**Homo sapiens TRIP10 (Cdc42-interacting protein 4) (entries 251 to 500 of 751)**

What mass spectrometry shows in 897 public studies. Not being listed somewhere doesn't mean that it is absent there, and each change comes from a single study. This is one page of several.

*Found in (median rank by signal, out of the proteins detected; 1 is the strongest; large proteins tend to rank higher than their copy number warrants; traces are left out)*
• colon goblet cells — #2200 of 6800 (1 study)
• BJ-5ta cells — #2200 of 6400 (1 study)
• cardiac fibroblasts — #1500 of 3200 (2 studies, 1300 to 1800)
• gingival crevicular fluid (Homo sapiens with microbial community) — #1400 of 2500 (1 study)
• HepAD38 cells — #1800 of 4400 (1 study)
• gingival fibroblasts (Homo sapiens with Human alphaherpesvirus 1) — #2000 of 5200 (1 study)
• A549-hACE2 cells — #2300 of 6700 (1 study)
• exocrine pancreas — #2300 of 6700 (1 study)
• kidney cortex — #2200 of 6200 (1 study)
• lung tumor — #2300 of 6600 (3 studies, 2200 to 4300)
• aortic endothelial cells — #2200 of 6100 (2 studies, 1800 to 2600)
• NCI-H23 cells — #2200 of 6100 (2 studies, 2000 to 2300)
• HGEK-16 gingival keratinocytes (Homo sapiens with Aggregatibacter actinomycetemcomitans) — #1600 of 3300 (1 study)
• 2102Ep cells — #1600 of 3200 (1 study)
• keratinocytes — #1800 of 4100 (6 studies, 1000 to 2700)
• bone marrow mesenchymal stromal cells — #2000 of 4800 (2 studies, 1800 to 2100)
• HFFF-TERT fibroblasts (Homo sapiens with Human betaherpesvirus 5) — #2400 of 7000 (2 studies, 1200 to 3500)
• SW480 cells — #2300 of 6900 (7 studies, 1500 to 4000)
• colon submucosa/wall — #1500 of 3000 (1 study)
• monocyte-derived macrophages — #2100 of 5700 (7 studies, 1500 to 2700)
• organotypic epidermis — #2300 of 6700 (1 study)
• mesangial cells — #2300 of 6800 (1 study)
• SK-HEP-1 cells — #1700 of 3600 (1 study)
• breast — #2300 of 6600 (2 studies, 1800 to 2800)
• KM12 cells — #2100 of 5500 (2 studies, 1200 to 3000)
• colon organoids — #1600 of 3300 (3 studies, 1200 to 2700)
• PANC-1 and stellate cell co-culture — #1300 of 2200 (1 study)
• granulosa cells — #2200 of 5700 (1 study)
• NALM-6 cells — #2600 of 8100 (1 study)
• osteosarcoma cells — #2400 of 7100 (1 study)
• intrahepatic cholangiocarcinoma cell lines — #1500 of 2700 (1 study)
• MM.1S cells — #2100 of 5400 (7 studies, 1800 to 4300)
• stem cell-derived cerebral organoids — #2100 of 5600 (1 study)
• HFFF-TERT fibroblasts (Homo sapiens with human cytomegalovirus) — #2200 of 5800 (1 study)
• MCF10A cells — #2200 of 6000 (8 studies, middle half 1800 to 2900)
• K562 cells — #2300 of 6500 (18 studies, middle half 1700 to 2500)
• HFF-1 cells (Homo sapiens with Monkeypox virus) — #1600 of 3000 (1 study)
• ChiPS4 cells — #1800 of 3900 (1 study)
• Calu-3 cells — #2500 of 7400 (2 studies, 2500 to 2600)
• induced hepatocytes — #2200 of 5900 (1 study)
• Hep3B2.1-7 cells — #2400 of 6600 (1 study)
• HPAC cells — #1400 of 2400 (3 studies, 1400 to 1500)
• foreskin fibroblasts — #2100 of 5100 (2 studies, 1900 to 2300)
• temporal artery — #1900 of 4200 (1 study)
• internal thoracic artery endothelial cells — #1600 of 3000 (1 study)
• jejunal enteroids — #2400 of 6700 (1 study)
• AC16 cells — #2400 of 6500 (2 studies, 2200 to 2600)
• colon — #2000 of 4400 (5 studies, 1100 to 2600)
• left atrium — #2200 of 5300 (1 study)
• pluripotent stem cells — #2200 of 5600 (1 study)
• peripheral blood mononuclear cells — #2400 of 6300 (3 studies, 1900 to 3600)
• DAOY cells — #2300 of 5900 (2 studies, 1600 to 3000)
• TIG-3 cells — #2400 of 6700 (1 study)
• A2780 cells — #2600 of 7300 (3 studies, 1200 to 2600)
• HepG2 cells — #2400 of 6400 (18 studies, middle half 2200 to 2800)
• H4 cells — #2200 of 5100 (1 study)
• 143B cells — #2000 of 4500 (1 study)
• HCA2 fibroblasts — #1300 of 2000 (1 study)
• LS174T cells — #2300 of 6000 (1 study)
• head and neck squamous cell carcinoma tumor — #2900 of 9200 (1 study)
• bone marrow mesenchymal progenitor cells — #1800 of 3500 (1 study)
• HPAF-II cells — #1600 of 2700 (3 studies, 1200 to 1700)
• thoracic aorta — #2500 of 6800 (1 study)
• breast tumor — #2100 of 4900 (3 studies, 2000 to 2200)
• T2 cells — #2100 of 4700 (1 study)
• HEK293T cells (Homo sapiens with Severe acute respiratory syndrome coronavirus 2) — #2200 of 5200 (1 study)
• brain microvascular endothelial cells — #2100 of 4900 (5 studies, 1800 to 2800)
• N/TERT keratinocytes — #2100 of 4700 (1 study)
• NIH:OVCAR-3 cells — #2200 of 4900 (1 study)
• DLD-1 cells — #2700 of 7800 (4 studies, 1600 to 4400)
• HEL92.1.7 cells — #2400 of 5800 (1 study)
• triple-negative breast cancer cells — #1500 of 2300 (1 study)
• BLM cells — #2700 of 7700 (1 study)
• K029A cells — #2500 of 6600 (1 study)
• melanoma — #2700 of 7300 (3 studies, 2600 to 3800)
• exocrine pancreas parenchyma — #2400 of 5900 (1 study)
• HPDE cells — #1600 of 2500 (1 study)
• urothelial tumoroids — #1900 of 3800 (1 study)
• Ishikawa cells — #2600 of 6800 (1 study)
• meibomian gland carcinoma cells — #1900 of 3800 (1 study)
• glioma stem cells — #2900 of 8500 (2 studies, 2700 to 3100)
• myotubes — #1900 of 3500 (2 studies, 1500 to 2300)
• Capan-2 cells — #2200 of 4900 (1 study)
• ES-2 cells — #2200 of 4800 (1 study)
• gastric cancer cell lines — #2800 of 7500 (1 study)
• iPSC-derived cardiac cells — #2600 of 6800 (1 study)
• LM3 cells — #2300 of 5300 (1 study)
• MCF7 and T47D cells — #2800 of 7400 (1 study)
• H226 cells — #1800 of 3100 (1 study)
• H1975 cells — #1800 of 3000 (1 study)
• HK-2 cells — #2200 of 4600 (2 studies, 1600 to 2800)
• low-grade serous ovarian cancer cells — #1900 of 3400 (1 study)
• pancreatic tumor epithelium — #1800 of 3200 (1 study)
• A549 cells (Homo sapiens with Influenza A virus) — #2700 of 7100 (4 studies, 1800 to 3400)
• BJ fibroblasts — #1600 of 2500 (1 study)
• midbrain organoids — #2600 of 6300 (1 study)
• ovarian tumor — #2800 of 7300 (3 studies, 2400 to 5200)
• HFFF2 cells — #2700 of 6700 (1 study)
• bone marrow stromal stem cells — #2000 of 3700 (1 study)
• patient-derived tumoroids — #2600 of 6600 (1 study)
• HAP1 cells — #2700 of 7100 (10 studies, middle half 1900 to 2900)
• T47D cells — #2500 of 5900 (3 studies, 1600 to 4000)
• aortic valve — #2000 of 3800 (1 study)
• stem cell-derived islets — #2200 of 4700 (1 study)
• kidney — #2200 of 4500 (3 studies, 1900 to 2200)
• AGS cells — #2400 of 5300 (3 studies, 1200 to 2400)
• stratum corneum — #2000 of 3500 (1 study)
• SCC61 cells — #1900 of 3300 (1 study)
• liver metastasis — #2800 of 7000 (1 study)
• urothelial tumor cells — #2000 of 3700 (1 study)
• RPTEC/TERT1 cells — #1900 of 3300 (2 studies, 1600 to 2200)
• UM-UC-3 cells — #2200 of 4100 (2 studies, 2000 to 2300)
• iPSC-derived microglia — #2700 of 6700 (2 studies, 2000 to 3500)
• HEK293T cells — #2700 of 6200 (25 studies, middle half 2100 to 3200)
• ovarian carcinoma — #2200 of 4400 (1 study)
• urinary bladder — #2300 of 4600 (1 study)
• 451Lu cells — #2100 of 4000 (1 study)
• HCC1937 cells — #2200 of 4100 (1 study)
• carotid atherosclerotic plaque — #1900 of 3000 (2 studies, 1100 to 2600)
• fibroblasts — #2600 of 6000 (4 studies, 1200 to 2900)
• AC16 cells (Homo sapiens with Severe acute respiratory syndrome coronavirus 2) — #2300 of 4400 (1 study)
• fibroblastic foci — #1800 of 2700 (1 study)
• pancreas — #2700 of 6200 (3 studies, 2400 to 3400)
• A431 cells — #3100 of 7900 (3 studies, 1600 to 4200)
• ECRF24 cells — #2000 of 3300 (1 study)
• HMC3 cells — #3100 of 8100 (2 studies, 2800 to 3400)
• HEK293A cells — #2300 of 4400 (1 study)
• SNU-423 cells — #2800 of 6600 (1 study)
• colon mucosa — #2200 of 4200 (3 studies, 2100 to 2900)
• iPS cells — #2300 of 4300 (3 studies, 2000 to 2500)
• HD-MB03 cells — #2300 of 4300 (2 studies, 1200 to 3400)
• cytotrophoblast progenitor cells — #1900 of 2900 (1 study)
• JSQ-3 cells — #2000 of 3300 (1 study)
• anus — #1800 of 2600 (1 study)
• WPMY-1 cells — #2000 of 3100 (1 study)
• spleen — #2000 of 3200 (1 study)
• glioblastoma cells — #3000 of 7200 (3 studies, 3000 to 3700)
• femoral artery — #2200 of 3600 (1 study)
• MDA-MB-231-LM2 cells — #2700 of 5600 (1 study)
• Patu-T cells — #1900 of 2800 (1 study)
• pancreatic ductal adenocarcinoma xenograft (Homo sapiens with Mus musculus) — #1900 of 2800 (1 study)
• HEK293 cells — #3000 of 7100 (26 studies, middle half 2200 to 3900)
• endometrium — #2300 of 4000 (1 study)
• GSC456 glioblastoma stem cells — #3000 of 7000 (1 study)
• mitral valve — #2000 of 3000 (1 study)
• HCCLM3 cells — #2800 of 5800 (1 study)
• RPMI-8226 cells — #2900 of 6200 (2 studies, 2600 to 3100)
• MCF-7 cells — #3100 of 7400 (13 studies, middle half 2900 to 4000)
• left ventricle — #2600 of 5000 (5 studies, 2100 to 3000)
• pancreatic islets — #2800 of 5800 (2 studies, 2200 to 3400)
• embryoid bodies — #3100 of 7200 (1 study)
• dental pulp stem cells — #2400 of 4400 (1 study)
• blastocyst — #2800 of 5800 (1 study)
• U251 cells — #3000 of 6600 (2 studies, 2900 to 3100)
• colorectal adenoma — #2700 of 5200 (2 studies, 2400 to 3000)
• OCI-AML3 cells — #2400 of 4300 (3 studies, 2200 to 2500)
• olfactory neuroepithelial cells — #2000 of 2900 (1 study)
• mammary xenograft tumor (Homo sapiens with Mus musculus) — #3400 of 8100 (1 study)
• 293T cells (Homo sapiens with Severe acute respiratory syndrome coronavirus 2) — #3300 of 7600 (1 study)
• Huh1 cells — #2900 of 5900 (2 studies, 2200 to 3500)
• iPSC-derived myoblasts — #2800 of 5700 (1 study)
• RPE1 cells — #2600 of 4600 (3 studies, 1600 to 2900)
• germinal vesicle oocytes — #2900 of 6000 (1 study)
• 293T cells — #3300 of 7600 (1 study)
• ACHN cells — #2200 of 3400 (1 study)
• SW620 cells — #3300 of 7300 (2 studies, 2900 to 3600)
• CaOV3 cells — #2700 of 5000 (1 study)
• HT-1080 cells — #3100 of 6600 (4 studies, 2700 to 4000)
• heart — #2500 of 4300 (2 studies)
• JeKo-1 cells — #2900 of 5500 (1 study)
• jejunal enterocytes — #3000 of 6200 (1 study)
• prostate cancer organoids — #3300 of 7100 (1 study)
• VL-17A cells — #3000 of 6100 (1 study)
• bile duct — #2600 of 4600 (1 study)
• HFF-1 cells (Homo sapiens with Human betaherpesvirus 5) — #2800 of 5100 (1 study)
• SUM159PT cells — #2900 of 5600 (5 studies, 1400 to 3600)
• A431/CCKBR cells — #2300 of 3500 (1 study)
• ileum — #2300 of 3500 (1 study)
• SK-N-BE(2) cells — #3400 of 7600 (1 study)
• adrenal gland — #3300 of 6900 (2 studies, 3100 to 3500)
• A673 cells — #3000 of 5900 (2 studies, 2300 to 3800)
• cultured cancer cells — #3600 of 8300 (1 study)
• JHOC-5 cells — #3300 of 6900 (2 studies, 2800 to 3800)
• telencephalic organoids — #3000 of 5900 (1 study)
• olfactory mucosa — #2300 of 3300 (1 study)
• Tig120 fibroblasts — #2300 of 3500 (1 study)
• valve interstitial cells — #3500 of 7600 (1 study)
• OVCAR-3 cells — #3700 of 8700 (2 studies, 2400 to 5000)
• colorectal tumor — #2800 of 5100 (4 studies, 1900 to 3600)
• stem cell-derived cardiomyocyte aggregates — #2500 of 4000 (1 study)
• 2-cell embryo — #3100 of 6100 (1 study)
• A549-ACE2 cells (Homo sapiens with Severe acute respiratory syndrome-related coronavirus) — #3000 of 5700 (1 study)
• cultured breast cell line — #3300 of 6900 (1 study)
• SH-SY5Y cells — #3500 of 7500 (11 studies, middle half 3100 to 4100)
• honeycomb cyst airway — #2400 of 3500 (1 study)
• THP-1 macrophages — #3000 of 5500 (6 studies, 2100 to 4200)
• PNT1A cells — #2900 of 5300 (1 study)
• H9 embryonic stem cells — #2700 of 4600 (1 study)
• A375 cells — #3100 of 6000 (12 studies, middle half 3000 to 3400)
• NCI-H1650 cells — #2300 of 3300 (1 study)
• iPSC-derived neuronal cells — #3500 of 7600 (1 study)
• embryonic stem cells — #3400 of 7200 (5 studies, 2100 to 4000)
• liver sinusoidal endothelial cells — #3400 of 6800 (1 study)
• NCI-H929 cells — #3800 of 8500 (1 study)
• HMy2.C1R cells — #3600 of 7700 (1 study)
• cerebral organoids — #3400 of 6800 (5 studies, 2600 to 4400)
• epidermis of skin equivalent — #2500 of 3700 (1 study)
• U937 cells — #2700 of 4400 (1 study)
• anterior lens capsule — #3100 of 5500 (1 study)
• THP-1 cells — #3300 of 6100 (7 studies, 2700 to 3600)
• JJN-3 cells — #3900 of 8400 (1 study)
• A375R cells — #3200 of 5600 (1 study)
• OE33 cells — #2900 of 4600 (2 studies, 2200 to 3500)
• Ewing sarcoma cells — #3600 of 7300 (1 study)
• iPSC-derived endothelial cells — #3500 of 6700 (1 study)
• liver spheroids — #3300 of 5900 (1 study)
• NB1 cells — #3900 of 8300 (2 studies, 3300 to 4500)
• tonsil — #3000 of 5000 (1 study)
• OCI-Ly1 cells — #3800 of 7900 (1 study)
• KURAMOCHI cells — #3100 of 5100 (1 study)
• proximal tubular epithelial cells — #3400 of 6400 (1 study)
• jejunal mucosa — #3500 of 6400 (1 study)
• lymphoma cell lines — #4100 of 9100 (1 study)
• transplanted colon organoids — #3000 of 4700 (1 study)
• differentiated neural progenitor cells — #3300 of 5900 (1 study)
• retinal pigment epithelium — #3700 of 7100 (1 study)
• PSN1 cells — #4100 of 8900 (1 study)
• MDA-MB-415 cells — #2800 of 4000 (1 study)
• KMS-34 cells — #3000 of 4700 (1 study)
• oral squamous cell carcinoma — #2900 of 4600 (1 study)
• CD8+ CAR-T cells — #3500 of 6400 (1 study)
• TEX cells — #3600 of 6800 (1 study)
• NT2-D1 cells — #3100 of 5000 (1 study)
• T-ALL cells — #3800 of 7500 (1 study)
• MV4-11 cells — #3700 of 7000 (4 studies, 2800 to 4500)
• OV81.2 cells — #3800 of 7200 (1 study)
• microglia — #3800 of 7200 (1 study)
• COR-L24 cells — #4100 of 8500 (1 study)
• SU.86.86 cells — #4000 of 7900 (1 study)
• brain organoids (Homo sapiens with Oropouche virus) — #3200 of 5200 (1 study)
• astrocytes (Homo sapiens with Severe acute respiratory syndrome coronavirus 2) — #3400 of 5600 (1 study)
• double-positive cells — #3500 of 5800 (1 study)
• neural progenitor cells — #3700 of 6500 (4 studies, 810 to 4700)
• iPSC-derived midbrain progenitor cells — #3800 of 6700 (1 study)
• astrocytes — #3500 of 5600 (1 study)
• WM239A cells — #3900 of 7200 (1 study)
• Huh7 xenograft tumor (Homo sapiens with Mus musculus) — #3100 of 4400 (1 study)
• Ewing sarcoma xenograft tumors (Homo sapiens with Mus musculus) — #3500 of 5600 (1 study)
• A549 cells (Homo sapiens with Influenza B virus) — #3400 of 5300 (1 study)
• medulloblastoma — #4300 of 8200 (1 study)